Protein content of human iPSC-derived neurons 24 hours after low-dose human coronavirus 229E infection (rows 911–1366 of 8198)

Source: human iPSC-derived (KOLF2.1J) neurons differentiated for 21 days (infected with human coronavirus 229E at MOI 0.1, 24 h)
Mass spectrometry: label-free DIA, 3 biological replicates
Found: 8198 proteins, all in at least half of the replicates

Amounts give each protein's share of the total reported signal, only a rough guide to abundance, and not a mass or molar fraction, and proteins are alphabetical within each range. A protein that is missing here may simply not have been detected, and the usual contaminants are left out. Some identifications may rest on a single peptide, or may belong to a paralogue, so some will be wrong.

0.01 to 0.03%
4-aminobutyrate aminotransferase, mitochondrial (ABAT) [P80404]; Palmitoyl-protein thioesterase ABHD10, mitochondrial (ABHD10) [Q9NUJ1]; Apoptotic chromatin condensation inducer in the nucleus (ACIN1) [Q9UKV3]; Fatty acid CoA ligase Acsl3 (ACSL3) [O95573]; Adenylosuccinate synthetase isozyme 2 (ADSS2) [P30520]; Acylglycerol kinase, mitochondrial (AGK) [Q53H12]; Adenosylhomocysteinase 3 (AHCYL2) [Q96HN2]; Apoptosis-inducing factor 1, mitochondrial (AIFM1) [O95831]; Aminoacyl tRNA synthase complex-interacting multifunctional protein 2 (AIMP2) [Q13155]; GTP:AMP phosphotransferase AK3, mitochondrial (AK3) [Q9UIJ7]; Aflatoxin B1 aldehyde reductase member 2 (AKR7A2/AKR7L) [O43488]; Delta-1-pyrroline-5-carboxylate dehydrogenase, mitochondrial (ALDH4A1) [P30038]; Succinate-semialdehyde dehydrogenase, mitochondrial (ALDH5A1) [P51649]; AMP deaminase 2 (AMPD2) [Q01433]; Rabankyrin-5 (ANKFY1) [Q9P2R3]; AP-1 complex subunit gamma-1 (AP1G1) [O43747]; AP-3 complex subunit delta-1 (AP3D1) [O14617]; Acylamino-acid-releasing enzyme (APEH) [P13798]; Apoptosis inhibitor 5 (API5) [Q9BZZ5]; ADP-ribosylation factor 6 (ARF6) [P62330]; Actin-related protein 2/3 complex subunit 5 (ARPC5) [O15511]; Probable bifunctional dTTP/UTP pyrophosphatase/methyltransferase protein (ASMTL) [O95671]; Asparagine synthetase [glutamine-hydrolyzing] (ASNS) [P08243]; Outer mitochondrial transmembrane helix translocase (ATAD1) [Q8NBU5]; Atlastin-1 (ATL1) [Q8WXF7]; Sarcoplasmic/endoplasmic reticulum calcium ATPase 2 (ATP2A2) [P16615]; ATP synthase F(1) complex subunit epsilon, mitochondrial (ATP5F1E/ATP5F1EP2) [P56381]; V-type proton ATPase 16 kDa proteolipid subunit c (ATP6V0C) [P27449]; V-type proton ATPase subunit D (ATP6V1D) [Q9Y5K8]; V-type proton ATPase subunit G 2 (ATP6V1G2) [O95670].
Probable phospholipid-transporting ATPase IIA (ATP9A) [O75110]; Brain acid soluble protein 1 (BASP1) [P80723]; B-cell receptor-associated protein 31 (BCAP31) [P51572]; Transcription factor BTF3 homolog 4 (BTF3L4) [Q96K17]; eIF5-mimic protein 2 (BZW1) [Q7L1Q6]; Calcyclin-binding protein (CACYBP) [Q9HB71]; Calbindin (CALB1) [P05937]; Calcium/calmodulin-dependent protein kinase type II subunit gamma (CAMK2G) [Q13555]; CaM kinase-like vesicle-associated protein (CAMKV) [Q8NCB2]; Adenylyl cyclase-associated protein 2 (CAP2) [P40123]; Calpain-1 catalytic subunit (CAPN1) [P07384]; Caprin-1 (CAPRIN1) [Q14444]; Calcium-regulated heat-stable protein 1 (CARHSP1) [Q9Y2V2]; Histone-arginine methyltransferase CARM1 (CARM1) [Q86X55]; Core-binding factor subunit beta (CBFB) [Q13951]; Carbonyl reductase [NADPH] 1 (CBR1) [P16152]; Cadherin-2 (CDH2) [P19022]; Protein CDV3 homolog (CDV3) [Q9UKY7]; Centromere protein V (CENPV) [Q7Z7K6]; CDGSH iron-sulfur domain-containing protein 1 (CISD1) [Q9NZ45]; CDGSH iron-sulfur domain-containing protein 2 (CISD2) [Q8N5K1]; CLIP-associating protein 1 (CLASP1) [Q7Z460]; Chloride intracellular channel protein 4 (CLIC4) [Q9Y696]; CAP-Gly domain-containing linker protein 2 (CLIP2) [Q9UDT6]; 2',3'-cyclic-nucleotide 3'-phosphodiesterase (CNP) [P09543]; Catechol O-methyltransferase (COMT) [P21964]; Coatomer subunit gamma-2 (COPG2) [Q9UBF2]; COP9 signalosome complex subunit 2 (COPS2) [P61201]; COP9 signalosome complex subunit 3 (COPS3) [Q9UNS2]; COP9 signalosome complex subunit 4 (COPS4) [Q9BT78].
COP9 signalosome complex subunit 6 (COPS6) [Q7L5N1]; Coatomer subunit zeta-1 (COPZ1) [P61923]; Cytochrome c oxidase subunit 5B, mitochondrial (COX5B) [P10606]; Adapter molecule crk (CRK) [P46108]; Cartilage acidic protein 1 (CRTAC1) [Q9NQ79]; Cold shock domain-containing protein E1 (CSDE1) [O75534]; Casein kinase II subunit beta (CSNK2B) [P67870]; Catenin beta-1 (CTNNB1) [P35222]; Cullin-2 (CUL2) [Q13617]; Cullin-3 (CUL3) [Q13618]; Protein CutA (CUTA) [O60888]; NADH-cytochrome b5 reductase 1 (CYB5R1) [Q9UHQ9]; Lanosterol 14-alpha demethylase (CYP51A1) [Q16850]; Cytohesin-3 (CYTH3/CYTH2/CYTH1) [O43739]; Dolichyl-diphosphooligosaccharide--protein glycosyltransferase subunit DAD1 (DAD1) [P61803]; Drebrin-like protein (DBNL) [Q9UJU6]; Dynactin subunit 4 (DCTN4) [Q9UJW0]; Derlin-1 (DERL1) [Q9BUN8]; 7-dehydrocholesterol reductase (DHCR7) [Q9UBM7]; GTP-binding protein Di-Ras1 (DIRAS1) [O95057]; Dihydrolipoyllysine-residue acetyltransferase component of pyruvate dehydrogenase complex, mitochondrial (DLAT) [P10515]; DnaJ homolog subfamily A member 1 (DNAJA1) [P31689]; Cytoplasmic dynein 1 intermediate chain 2 (DYNC1I2) [Q13409]; Elongation factor 1-delta (EEF1D) [P29692]; 116 kDa U5 small nuclear ribonucleoprotein component (EFTUD2) [Q15029]; Translation initiation factor eIF2B subunit gamma (EIF2B3) [Q9NR50]; Eukaryotic translation initiation factor 2 subunit 1 (EIF2S1) [P05198]; Eukaryotic translation initiation factor 2 subunit 3 (EIF2S3/EIF2S3B) [P41091]; Eukaryotic translation initiation factor 3 subunit B (EIF3B) [P55884]; Eukaryotic translation initiation factor 3 subunit E (EIF3E) [P60228].
Eukaryotic translation initiation factor 3 subunit F (EIF3F) [O00303]; Eukaryotic translation initiation factor 4B (EIF4B) [P23588]; Eukaryotic translation initiation factor 4 gamma 1 (EIF4G1) [Q04637]; Echinoderm microtubule-associated protein-like 4 (EML4) [Q9HC35]; Endonuclease domain-containing 1 protein (ENDOD1) [O94919]; Ephrin type-B receptor 2 (EPHB2) [P29323]; Bifunctional glutamate/proline--tRNA ligase (EPRS1) [P07814]; ELKS/Rab6-interacting/CAST family member 1 (ERC1) [Q8IUD2]; Acyl-CoA 6-desaturase (FADS2) [O95864]; Oxaloacetate tautomerase FAHD1, mitochondrial (FAHD1) [Q6P587]; Protein FAM98B (FAM98B) [Q52LJ0]; F-box only protein 2 (FBXO2) [Q9UK22]; Fibronectin type III and SPRY domain-containing protein 1 (FSD1) [Q9BTV5]; RNA-binding protein FXR1 (FXR1) [P51114]; Ras GTPase-activating protein-binding protein 2 (G3BP2) [Q9UN86]; Lysophospholipase D GDPD1 (GDPD1) [Q8N9F7]; Glutaminase kidney isoform, mitochondrial (GLS) [O94925]; Guanine nucleotide-binding protein-like 1 (GNL1) [P36915]; Glucosamine-6-phosphate deaminase 1 (GNPDA1/GNPDA2) [P46926]; Glycerol-3-phosphate dehydrogenase, mitochondrial (GPD2) [P43304]; COP9 signalosome complex subunit 1 (GPS1) [Q13098]; Glutathione peroxidase 1 (GPX1) [P07203]; Glyoxylate reductase/hydroxypyruvate reductase (GRHPR) [Q9UBQ7]; Glutathione synthetase (GSS) [P48637]; Glutathione S-transferase Mu 2 (GSTM2/GSTM4/GSTM1) [P28161]; Histone H1.10 (H1-10) [Q92522]; Trifunctional enzyme subunit beta, mitochondrial (HADHB) [P55084]; Histone deacetylase 2 (HDAC2) [Q92769]; Signal peptide peptidase (HM13) [Q8TCT9]; Heterogeneous nuclear ribonucleoprotein F (HNRNPF) [P52597].
Heterogeneous nuclear ribonucleoprotein L-like (HNRNPLL) [Q8WVV9]; Heterogeneous nuclear ribonucleoprotein U-like protein 1 (HNRNPUL1) [Q9BUJ2]; Hypoxanthine-guanine phosphoribosyltransferase (HPRT1) [P00492]; E3 ubiquitin-protein ligase HUWE1 (HUWE1) [Q7Z6Z7]; Isoleucine--tRNA ligase, mitochondrial (IARS2) [Q9NSE4]; Importin-7 (IPO7) [O95373]; Importin-9 (IPO9) [Q96P70]; Immunity-related GTPase family Q protein (IRGQ) [Q8WZA9]; Isochorismatase domain-containing protein 1 (ISOC1) [Q96CN7]; Inosine triphosphate pyrophosphatase (ITPA) [Q9BY32]; Kinase D-interacting substrate of 220 kDa (KIDINS220) [Q9ULH0]; Kinesin-like protein KIF21A (KIF21A) [Q7Z4S6]; Importin subunit alpha-7 (KPNA6) [O60684]; Lysosome-associated membrane glycoprotein 1 (LAMP1) [P11279]; La-related protein 1 (LARP1) [Q6PKG0]; Leucine--tRNA ligase, cytoplasmic (LARS1) [Q9P2J5]; Mitochondrial proton/calcium exchanger protein (LETM1) [O95202]; Protein ERGIC-53 (LMAN1) [P49257]; Lamin-B2 (LMNB2) [Q03252]; Lon protease homolog, mitochondrial (LONP1) [P36776]; Lysophosphatidylcholine acyltransferase 1 (LPCAT1) [Q8NF37]; Leucine-rich repeat-containing protein 40 (LRRC40) [Q9H9A6]; Leucine-rich repeat serine/threonine-protein kinase 1 (LRRK1) [Q38SD2]; Lanosterol synthase (LSS) [P48449]; Acyl-protein thioesterase 1 (LYPLA1) [O75608]; Protein mago nashi homolog (MAGOH/MAGOHB) [P61326]; Microtubule-associated protein 1A (MAP1A) [P78559]; Microtubule-associated protein 1S (MAP1S) [Q66K74]; MARCKS-related protein (MARCKSL1) [P49006]; Serine/threonine-protein kinase MARK2 (MARK2) [Q7KZI7].
LRP chaperone MESD (MESD) [Q14696]; Protein LYRIC (MTDH) [Q86UE4]; C-1-tetrahydrofolate synthase, cytoplasmic (MTHFD1) [P11586]; Myotrophin (MTPN) [P58546]; Diphosphomevalonate decarboxylase (MVD) [P53602]; MYG1 exonuclease (MYG1) [Q9HB07]; Myosin-IIIb (MYO3B) [Q8WXR4]; Nicotinamide phosphoribosyltransferase (NAMPT) [P43490]; NAD(P)H-hydrate epimerase (NAXE) [Q8NCW5]; NADH dehydrogenase [ubiquinone] 1 beta subcomplex subunit 6 (NDUFB6) [O95139]; NADH dehydrogenase [ubiquinone] iron-sulfur protein 4, mitochondrial (NDUFS4) [O43181]; NADH dehydrogenase [ubiquinone] flavoprotein 1, mitochondrial (NDUFV1) [P49821]; Ubiquitin-like protein NEDD8 (NEDD8) [Q15843]; Neogenin (NEO1) [Q92859]; Protein NipSnap homolog 2 (NIPSNAP2) [O75323]; Glycylpeptide N-tetradecanoyltransferase 1 (NMT1) [P30419]; Cytosolic purine 5'-nucleotidase (NT5C2) [P49902]; Nuclear migration protein nudC (NUDC) [Q9Y266]; Ornithine aminotransferase, mitochondrial (OAT) [P04181]; P2X purinoceptor 3 (P2RX3) [P56373]; Polyadenylate-binding protein 2 (PABPN1/PABPN1L) [Q86U42]; Phosphofurin acidic cluster sorting protein 1 (PACS1) [Q6VY07]; Prenylcysteine oxidase 1-like (PCYOX1L) [Q8NBM8]; Programmed cell death 6-interacting protein (PDCD6IP) [Q8WUM4]; Retinal rod rhodopsin-sensitive cGMP 3',5'-cyclic phosphodiesterase subunit delta (PDE6D) [O43924]; Chronophin (PDXP) [Q96GD0]; ATP-dependent 6-phosphofructokinase, platelet type (PFKP) [Q01813]; Membrane-associated progesterone receptor component 1 (PGRMC1) [O00264]; Phytanoyl-CoA hydroxylase-interacting protein-like (PHYHIPL) [Q96FC7]; PITH domain-containing protein 1 (PITHD1) [Q9GZP4].
Putative phospholipase B-like 2 (PLBD2) [Q8NHP8]; Inactive phospholipase C-like protein 1 (PLCL1) [Q15111]; PI-PLC X domain-containing protein 3 (PLCXD3) [Q63HM9]; Phospholipid phosphatase-related protein type 3 (PLPPR3) [Q6T4P5]; Plexin-A1 (PLXNA1/PLXNA2) [Q9UIW2]; Purine nucleoside phosphorylase (PNP) [P00491]; NADPH--cytochrome P450 reductase (POR) [P16435]; Liprin-alpha-3 (PPFIA3) [O75145]; Serine/threonine-protein phosphatase 2A 56 kDa regulatory subunit beta isoform (PPP2R5B) [Q15173]; Serine/threonine-protein phosphatase 2A 56 kDa regulatory subunit epsilon isoform (PPP2R5E) [Q16537]; Prolyl endopeptidase-like (PREPL) [Q4J6C6]; Protein kinase C epsilon type (PRKCE) [Q02156]; Glucosidase 2 subunit beta (PRKCSH) [P14314]; Pre-mRNA-processing factor 19 (PRPF19) [Q9UMS4]; 26S proteasome non-ATPase regulatory subunit 4 (PSMD4) [P55036]; Paraspeckle component 1 (PSPC1) [Q8WXF1]; Receptor-type tyrosine-protein phosphatase S (PTPRS) [Q13332]; Glutamine--tRNA ligase (QARS1) [P47897]; Ras-related protein Rab-2B (RAB2B) [Q8WUD1]; Ras-related protein Rab-3B (RAB3B) [P20337]; Ras-related protein Rab-4A (RAB4A) [P20338]; Rab GTPase-activating protein 1 (RABGAP1) [Q9Y3P9]; Ras-related protein Rap-2c (RAP2C/RAP2B/RAP2A) [Q9Y3L5]; RNA-binding protein 39 (RBM39) [Q14498]; RNA-binding protein 8A (RBM8A) [Q9Y5S9]; Receptor expression-enhancing protein 1 (REEP1) [Q9H902]; GTP-binding protein Rheb (RHEB) [Q15382]; RNA-binding protein with serine-rich domain 1 (RNPS1) [Q15287]; Ribosomal protein eL42-like (RPL36AL/RPL36A) [Q969Q0]; Ribosomal protein S6 kinase alpha-3 (RPS6KA3) [P51812].
Histone deacetylase complex subunit SAP18 (SAP18) [O00422]; Small COPII coat GTPase SAR1A (SAR1A) [Q9NR31]; NAD(+) hydrolase SARM1 (SARM1) [Q6SZW1]; SAP domain-containing ribonucleoprotein (SARNP) [P82979]; Syntenin-1 (SDCBP) [O00560]; Succinate dehydrogenase [ubiquinone] flavoprotein subunit, mitochondrial (SDHA) [P31040]; Succinate dehydrogenase [ubiquinone] iron-sulfur subunit, mitochondrial (SDHB) [P21912]; Signal peptidase complex catalytic subunit SEC11A (SEC11A) [P67812]; Protein transport protein Sec23A (SEC23A) [Q15436]; Protein transport protein Sec31A (SEC31A) [O94979]; Splicing factor 3B subunit 1 (SF3B1) [O75533]; Splicing factor 3B subunit 2 (SF3B2) [Q13435]; Splicing factor 3B subunit 3 (SF3B3) [Q15393]; SH3 domain-binding glutamic acid-rich-like protein 2 (SH3BGRL2) [Q9UJC5]; Endophilin-B1 (SH3GLB1) [Q9Y371]; Shootin-1 (SHTN1) [A0MZ66]; Vesicular glutamate transporter 2 (SLC17A6) [Q9P2U8]; Large neutral amino acids transporter small subunit 1 (SLC7A5) [Q01650]; Stromal membrane-associated protein 1 (SMAP1) [Q8IYB5]; Synaptosomal-associated protein 25 (SNAP25) [P60880]; NHP2-like protein 1 (SNU13) [P55769]; Sorting nexin-4 (SNX4) [O95219]; Superoxide dismutase [Cu-Zn] (SOD1) [P00441]; SRC kinase signaling inhibitor 1 (SRCIN1) [Q9C0H9]; Serine/arginine-rich splicing factor 10 (SRSF10) [O75494]; Serine/arginine-rich splicing factor 11 (SRSF11) [Q05519]; Serine/arginine-rich splicing factor 9 (SRSF9) [Q13242]; Succinate--CoA ligase [ADP/GDP-forming] subunit alpha, mitochondrial (SUCLG1) [P53597]; SURP and G-patch domain-containing protein 2 (SUGP2) [Q8IX01]; Protein SGT1 homolog (SUGT1) [Q9Y2Z0].
Synaptogyrin-1 (SYNGR1) [O43759]; Transcription factor A, mitochondrial (TFAM) [Q00059]; Protein TFG (TFG) [Q92734]; Mitochondrial import inner membrane translocase subunit TIM44 (TIMM44) [O43615]; TIP41-like protein (TIPRL) [O75663]; Transmembrane protein 11, mitochondrial (TMEM11) [P17152]; Transmembrane protein 33 (TMEM33) [P57088]; Lamina-associated polypeptide 2, isoforms beta/gamma (TMPO) [P42167]; Thymosin beta-10 (TMSB10) [P63313]; Toll-interacting protein (TOLLIP) [Q9H0E2]; TP53-binding protein 1 (TP53BP1) [Q12888]; Triple functional domain protein (TRIO) [O75962]; Twinfilin-1 (TWF1) [Q12792]; UDP-glucose:glycoprotein glucosyltransferase 1 (UGGT1) [Q9NYU2]; General vesicular transport factor p115 (USO1) [O60763]; Ubiquitin carboxyl-terminal hydrolase 9Y (USP9Y/USP9X) [O00507]; Vitamin K epoxide reductase complex subunit 1-like protein 1 (VKORC1L1) [Q8N0U8]; WW domain-binding protein 2 (WBP2) [Q969T9]; WD repeat-containing protein 37 (WDR37) [Q9Y2I8]; Methylosome protein WDR77 (WDR77) [Q9BQA1]; WD repeat-containing protein 82 (WDR82) [Q6UXN9].

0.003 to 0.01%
Alanyl-tRNA editing protein Aarsd1 (AARSD1) [Q9BTE6]; Costars family protein ABRACL (ABRACL) [Q9P1F3]; 3-ketoacyl-CoA thiolase, mitochondrial (ACAA2) [P42765]; Acetyl-CoA carboxylase 1 (ACACA) [Q13085]; Isobutyryl-CoA dehydrogenase, mitochondrial (ACAD8) [Q9UKU7]; Acyl-coenzyme A thioesterase 9, mitochondrial (ACOT9) [Q9Y305]; Mitochondrial inner membrane m-AAA protease component AFG3L2 (AFG3L2) [Q9Y4W6]; Protein AHNAK2 (AHNAK2) [Q8IVF2]; AH receptor-interacting protein (AIP) [O00170]; A-kinase anchor protein 12 (AKAP12) [Q02952]; AP-1 complex subunit sigma-1A (AP1S1/AP1S3/AP1S2) [P61966]; AP-3 complex subunit beta-1 (AP3B1/AP3B2) [O00203]; AP-3 complex subunit mu-1 (AP3M1) [Q9Y2T2]; Rho GTPase-activating protein 1 (ARHGAP1) [Q07960]; Rho GTPase-activating protein 35 (ARHGAP35) [Q9NRY4]; ADP-ribosylation factor-like protein 6-interacting protein 1 (ARL6IP1) [Q15041]; ATPase family AAA domain-containing protein 3A (ATAD3A) [Q9NVI7]; Caytaxin (ATCAY) [Q86WG3]; Sodium/potassium-transporting ATPase subunit alpha-1 (ATP1A1) [P05023]; ATP synthase F(0) complex subunit j, mitochondrial (ATP5MJ) [P56378]; ATP synthase peripheral stalk subunit d, mitochondrial (ATP5PD) [O75947]; Barrier-to-autointegration factor (BANF1) [O75531]; Bcl-2-associated transcription factor 1 (BCLAF1) [Q9NYF8]; Myc box-dependent-interacting protein 1 (BIN1) [O00499]; BolA-like protein 2 (BOLA2) [Q9H3K6]; Serine/threonine-protein kinase BRSK2 (BRSK2/BRSK1) [Q8IWQ3]; Seipin (BSCL2) [Q96G97]; Calpain-2 catalytic subunit (CAPN2) [P17655]; Leukocyte surface antigen CD47 (CD47) [Q08722].
Contactin-associated protein 1 (CNTNAP1) [P78357]; Coatomer subunit epsilon (COPE) [O14579]; COP9 signalosome complex subunit 5 (COPS5) [Q92905]; Capping protein-inhibiting regulator of actin dynamics (CRACD) [Q6ZU35]; Carnitine O-acetyltransferase (CRAT) [P43155]; Casein kinase I isoform alpha-like (CSNK1A1L/CSNK1A1) [Q8N752]; Casein kinase II subunit alpha' (CSNK2A2) [P19784]; Cytochrome c1, heme protein, mitochondrial (CYC1) [P08574]; DAZ-associated protein 1 (DAZAP1) [Q96EP5]; Dynactin subunit 3 (DCTN3) [O75935]; Dynactin subunit 5 (DCTN5) [Q9BTE1]; L-xylulose reductase (DCXR) [Q7Z4W1]; Diablo IAP-binding mitochondrial protein (DIABLO) [Q9NR28]; Disks large homolog 3 (DLG3) [Q92796]; Disks large-associated protein 4 (DLGAP4) [Q9Y2H0]; DnaJ homolog subfamily B member 11 (DNAJB11) [Q9UBS4]; Dr1-associated corepressor (DRAP1) [Q14919]; Dual specificity protein phosphatase 3 (DUSP3) [P51452]; Eukaryotic translation initiation factor 1A, X-chromosomal (EIF1AX/EIF1AY) [P47813]; Eukaryotic translation initiation factor 2 subunit 2 (EIF2S2) [P20042]; Eukaryotic translation initiation factor 3 subunit D (EIF3D) [O15371]; Eukaryotic translation initiation factor 3 subunit G (EIF3G) [O75821]; Eukaryotic translation initiation factor 3 subunit H (EIF3H) [O15372]; ELMO domain-containing protein 2 (ELMOD2) [Q8IZ81]; Elongin-B (ELOB) [Q15370]; Protein enabled homolog (ENAH) [Q8N8S7]; Protein 4.1 (EPB41) [P11171]; Endoplasmic reticulum-Golgi intermediate compartment protein 1 (ERGIC1) [Q969X5]; Erlin-2 (ERLIN2) [O94905].
ERO1-like protein alpha (ERO1A) [Q96HE7]; Exocyst complex component 4 (EXOC4) [Q96A65]; FAS-associated factor 2 (FAF2) [Q96CS3]; rRNA 2'-O-methyltransferase fibrillarin (FBL) [P22087]; Fibroblast growth factor 13 (FGF13) [Q92913]; Mitochondrial fission 1 protein (FIS1) [Q9Y3D6]; Protein flightless-1 homolog (FLII) [Q13045]; Filamin-C (FLNC) [Q14315]; Fragile X messenger ribonucleoprotein 1 (FMR1) [Q06787]; Formin-binding protein 1-like (FNBP1L) [Q5T0N5]; Tissue alpha-L-fucosidase (FUCA1) [P04066]; Gamma-aminobutyric acid receptor-associated protein (GABARAP/GABARAPL2/GABARAPL1) [O95166]; GTPase-activating protein and VPS9 domain-containing protein 1 (GAPVD1) [Q14C86]; Gamma-glutamyl hydrolase (GGH) [Q92820]; Glia maturation factor beta (GMFB) [P60983]; GMP synthase [glutamine-hydrolyzing] (GMPS) [P49915]; Guanine nucleotide-binding protein subunit alpha-11 (GNA11) [P29992]; Glycerol-3-phosphate dehydrogenase 1-like protein (GPD1L) [Q8N335]; G-protein-signaling modulator 1 (GPSM1) [Q86YR5]; Phospholipid hydroperoxide glutathione peroxidase GPX4 (GPX4) [P36969]; Growth factor receptor-bound protein 2 (GRB2) [P62993]; Eukaryotic peptide chain release factor GTP-binding subunit ERF3A (GSPT1/GSPT2) [P15170]; Eukaryotic peptide chain release factor GTP-binding subunit ERF3B (GSPT2) [Q8IYD1]; Glutathione S-transferase A4 (GSTA4) [O15217]; General transcription factor II-I (GTF2I) [P78347]; Hydroxyacyl-coenzyme A dehydrogenase, mitochondrial (HADH) [Q16836]; Hippocalcin-like protein 1 (HPCAL1) [P37235]; Peroxisomal multifunctional enzyme type 2 (HSD17B4) [P51659]; Heat shock 70 kDa protein 13 (HSPA13) [P48723].
Isocitrate dehydrogenase [NAD] subunit alpha, mitochondrial (IDH3A) [P50213]; Phosphatidylinositide phosphatase SAC2 (INPP5F) [Q9Y2H2]; Insulin (INS/INS-IGF2) [P01308]; Kelch repeat and BTB domain-containing protein 11 (KBTBD11) [O94819]; Far upstream element-binding protein 2 (KHSRP) [Q92945]; Kinesin-like protein KIF1A (KIF1A) [Q12756]; Importin subunit alpha-1 (KPNA2) [P52292]; Importin subunit alpha-3 (KPNA4) [O00629]; Lysosome-associated membrane glycoprotein 2 (LAMP2) [P13473]; Protein lin-28 homolog B (LIN28B) [Q6ZN17]; Leucine-rich repeat and immunoglobulin-like domain-containing nogo receptor-interacting protein 1 (LINGO1) [Q96FE5]; Endoplasmic reticulum junction formation protein lunapark (LNPK) [Q9C0E8]; Leucine-rich repeat-containing protein 57 (LRRC57) [Q8N9N7]; U6 snRNA-associated Sm-like protein LSm8 (LSM8) [O95777]; Dual specificity mitogen-activated protein kinase kinase 1 (MAP2K1) [Q02750]; Mitogen-activated protein kinase 3 (MAPK3) [P27361]; MTOR-associated protein MEAK7 (MEAK7) [Q6P9B6]; MMS19 nucleotide excision repair protein homolog (MMS19) [Q96T76]; MAGUK p55 subfamily member 2 (MPP2) [Q14168]; Myelin protein zero-like protein 1 (MPZL1) [O95297]; Mitochondrial carrier homolog 1 (MTCH1) [Q9NZJ7]; Microtubule cross-linking factor 3 (MTCL3) [Q5TF21]; Metaxin-2 (MTX2) [O75431]; Mevalonate kinase (MVK) [Q03426]; Unconventional myosin-Ic (MYO1C) [O00159]; N-alpha-acetyltransferase 15, NatA auxiliary subunit (NAA15) [Q9BXJ9]; NADH dehydrogenase [ubiquinone] 1 alpha subcomplex subunit 11 (NDUFA11) [Q86Y39]; NADH dehydrogenase [ubiquinone] iron-sulfur protein 5 (NDUFS5) [O43920]; Deaminated glutathione amidase (NIT1) [Q86X76].
Neurolysin, mitochondrial (NLN) [Q9BYT8]; Neurexin-2 (NRXN2) [Q9P2S2]; NSFL1 cofactor p47 (NSFL1C) [Q9UNZ2]; 5'-nucleotidase domain-containing protein 2 (NT5DC2) [Q9H857]; Diphosphoinositol polyphosphate phosphohydrolase 3-beta (NUDT11/NUDT4B/NUDT4/…) [Q96G61]; Polyadenylate-binding protein-interacting protein 1 (PAIP1) [Q9H074]; 4'-phosphopantetheine phosphatase (PANK4) [Q9NVE7]; Bifunctional 3'-phosphoadenosine 5'-phosphosulfate synthase 1 (PAPSS1) [O43252]; Protein PBDC1 (PBDC1) [Q9BVG4]; Propionyl-CoA carboxylase alpha chain, mitochondrial (PCCA) [P05165]; Phosphoribosylformylglycinamidine synthase (PFAS) [O15067]; Cytoplasmic phosphatidylinositol transfer protein 1 (PITPNC1) [Q9UKF7]; Amidophosphoribosyltransferase (PPAT) [Q06203]; Inositol hexakisphosphate and diphosphoinositol-pentakisphosphate kinase 2 (PPIP5K2/PPIP5K1) [O43314]; Protein phosphatase 1A (PPM1A/PPM1B) [P35813]; Protein phosphatase 1E (PPM1E) [Q8WY54]; Protein phosphatase 1H (PPM1H) [Q9ULR3]; Phostensin (PPP1R18) [Q6NYC8]; Serine/threonine-protein phosphatase 5 (PPP5C) [P53041]; Pre-mRNA-processing-splicing factor 8 (PRPF8) [Q6P2Q9]; Phosphoribosyl pyrophosphate synthase-associated protein 2 (PRPSAP2) [O60256]; Proline-rich protein 36 (PRR36) [Q9H6K5]; 26S proteasome non-ATPase regulatory subunit 8 (PSMD8) [P48556]; Proteasome inhibitor PI31 subunit (PSMF1) [Q92530]; Poly(U)-binding-splicing factor PUF60 (PUF60) [Q9UHX1]; Ras-related protein Rab-21 (RAB21) [Q9UL25]; Ras-related protein Rab-33A (RAB33A) [Q14088]; Ras-related protein Rab-35 (RAB35) [Q15286]; Ras-related protein Rab-5A (RAB5A) [P20339].
RNA-binding Raly-like protein (RALYL) [Q86SE5]; Histone-binding protein RBBP4 (RBBP4) [Q09028]; Proto-oncogene tyrosine-protein kinase receptor Ret (RET) [P07949]; Regulating synaptic membrane exocytosis protein 1 (RIMS1) [Q86UR5]; Large ribosomal subunit protein eL29 (RPL29) [P47914]; RNA 3'-terminal phosphate cyclase (RTCA) [O00442]; Phosphatidylinositol-3-phosphatase SAC1 (SACM1L) [Q9NTJ5]; Ribosome maturation protein SBDS (SBDS) [Q9Y3A5]; Secretory carrier-associated membrane protein 5 (SCAMP5) [Q8TAC9]; Signal peptidase complex catalytic subunit SEC11C (SEC11C) [Q9BY50]; Serine incorporator 1 (SERINC1) [Q9NRX5]; Serpin H1 (SERPINH1) [P50454]; SEC14 domain and spectrin repeat-containing protein 1 (SESTD1) [Q86VW0]; Splicing factor 1 (SF1) [Q15637]; Endophilin-A2 (SH3GL1/SH3GL2) [Q99961]; SWI/SNF complex subunit SMARCC2 (SMARCC2) [Q8TAQ2]; U5 small nuclear ribonucleoprotein 200 kDa helicase (SNRNP200) [O75643]; Sorting nexin-1 (SNX1/SNX2) [Q13596]; Sorting nexin-6 (SNX6) [Q9UNH7]; Testican-3 (SPOCK3) [Q9BQ16]; Spectrin beta chain, non-erythrocytic 2 (SPTBN2) [O15020]; FACT complex subunit SSRP1 (SSRP1) [Q08945]; Dolichyl-diphosphooligosaccharide--protein glycosyltransferase subunit STT3A (STT3A) [P46977]; Dolichyl-diphosphooligosaccharide--protein glycosyltransferase subunit STT3B (STT3B) [Q8TCJ2]; Syntaxin-12 (STX12) [Q86Y82]; Synaptotagmin-7 (SYT7) [O43581]; Tubulin-specific chaperone A (TBCA) [O75347]; TRPM8 channel-associated factor 1 (TCAF1) [Q9Y4C2]; Nucleolysin TIAR (TIAL1/TIA1) [Q01085].
Transmembrane protein 126A (TMEM126A) [Q9H061]; Thioredoxin-related transmembrane protein 4 (TMX4) [Q9H1E5]; Transportin-2 (TNPO2) [O14787]; Tropomyosin alpha-3 chain (TPM3) [P06753]; Tripeptidyl-peptidase 1 (TPP1) [O14773]; Tubulin polymerization-promoting protein family member 3 (TPPP3) [Q9BW30]; E3 ubiquitin-protein ligase TRIM23 (TRIM23) [P36406]; Tripartite motif-containing protein 3 (TRIM3) [O75382]; Thioredoxin domain-containing protein 5 (TXNDC5) [Q8NBS9]; SUMO-activating enzyme subunit 2 (UBA2) [Q9UBT2]; Ubiquitin-like modifier-activating enzyme 5 (UBA5) [Q9GZZ9]; Ubiquitin-like modifier-activating enzyme 6 (UBA6) [A0AVT1]; Ubiquitin-associated protein 2-like (UBAP2L) [Q14157]; Ubiquitin-conjugating enzyme E2 E2 (UBE2E2) [Q96LR5]; Ubiquitin-conjugating enzyme E2 K (UBE2K) [P61086]; Ubiquitin recognition factor in ER-associated degradation protein 1 (UFD1) [Q92890]; Cytochrome b-c1 complex subunit 8 (UQCRQ) [O14949]; Ubiquitin carboxyl-terminal hydrolase 7 (USP7) [Q93009]; Vacuolar protein-sorting-associated protein 25 (VPS25) [Q9BRG1]; WD repeat-containing protein 7 (WDR7) [Q9Y4E6]; BUB3-interacting and GLEBS motif-containing protein ZNF207 (ZNF207) [O43670].